Title: Lysosomal acid lipase/cholesteryl ester hydrolase (Lipa), Rattus norvegicus

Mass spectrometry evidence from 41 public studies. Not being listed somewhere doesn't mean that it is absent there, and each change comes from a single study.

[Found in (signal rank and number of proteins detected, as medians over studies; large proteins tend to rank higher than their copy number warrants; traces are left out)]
NR8383 cells; #580 of 3700 (2 studies, 560 to 600)
NR8383 macrophages; #600 of 1300 (1 study)
liver; #1200 of 3000 (12 studies, middle half 870 to 1500)
primary hepatocytes; #1100 of 2200 (1 study)
biotube graft; #1000 of 1600 (1 study)
cardiomyocytes; #1700 of 4200 (2 studies, 1200 to 2200)
spleen; #1400 of 2600 (1 study)
heart primordium; #2600 of 7200 (1 study)
cardiac fibroblasts; #1600 of 2800 (1 study)
thymus; #2000 of 3800 (1 study)
ovary; #1600 of 2400 (1 study)
primitive heart tube; #3000 of 7100 (1 study)
kidney; #3600 of 7600 (2 studies, 2900 to 4300)
atrial cardiomyocytes; #2800 of 4400 (1 study)
lung; #3200 of 5100 (3 studies, 1700 to 3600)
spinal cord; #3800 of 6900 (2 studies, 3700 to 3900)
heart; #3600 of 5700 (2 studies, 3000 to 4100)
right ventricle; #3500 of 5300 (1 study)
left ventricle; #3600 of 5400 (1 study)
neurointermediate lobe of pituitary; #4400 of 7300 (2 studies, 4100 to 4800)
bone marrow mesenchymal stromal cells; #4500 of 7300 (1 study)
INS-1E cells; #5900 of 10000 (1 study)

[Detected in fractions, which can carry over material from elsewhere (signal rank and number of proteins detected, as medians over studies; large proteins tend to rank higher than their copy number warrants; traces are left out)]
kidney, mitochondria; #200 of 810 (1 study)
liver, microsomes; #1100 of 5400 (1 study)

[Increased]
hippocampus of young (1.5-month-old) male rats; NHE6 knockout vs wild type: 1.3× (n=7)
hippocampus of 8.5-month-old male rats; NHE6 knockout vs wild type: 1.5× (n=7)
membrane-enriched fraction of rat L6 myoblast cell line differentiated into myotubes; 3 days of differentiation vs undifferentiated myoblasts: 1.5× (n=3)

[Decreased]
angiotumoroids of primary rat breast tumor cells co-cultured with adipose-derived microvascular fragments in low-attachment culture vs spheroids of rat adipose-derived microvascular fragments grown in low-attachment culture; angiotumoroid (tumor cells plus microvascular fragments) vs microvascular fragment spheroid: 3.1× (n=4)
colonic epithelial cells isolated from male Wistar Munich rats; bile acid diet (1% w/w, 10 days) vs control diet: 1.4× (n=5)

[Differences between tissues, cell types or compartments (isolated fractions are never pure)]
Rattus norvegicus; cardiac fibroblasts vs cardiomyocytes: 1.8× lower (n=3)
Rattus norvegicus INS-1E cells; membrane fraction vs total lysate: 1.7× higher (n=3)
Rattus norvegicus; testis vs liver, both fresh frozen: 4.6× lower (n=4)